Title: FTSJ3, pre-rRNA processing protein FTSJ3, Bos taurus

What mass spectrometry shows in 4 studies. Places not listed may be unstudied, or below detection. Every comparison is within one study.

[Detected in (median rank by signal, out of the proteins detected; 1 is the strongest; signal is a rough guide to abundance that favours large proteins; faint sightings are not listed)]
- blastocyst | no. 880 of 2000 (1 study)
- MDBK cells (Bos taurus with Caprine alphaherpesvirus 1) | no. 1600 of 3100 (1 study)
- myoblasts | no. 2000 of 4800 (1 study)
- MDBK cells | no. 1700 of 3100 (1 study)
- granulosa cells | no. 2200 of 4100 (1 study)

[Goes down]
- conventional differentiation medium vs undifferentiated myoblasts in myoblast medium — primary bovine myoblast lines derived from skeletal muscle and expanded in culture — 1.7× (n=2)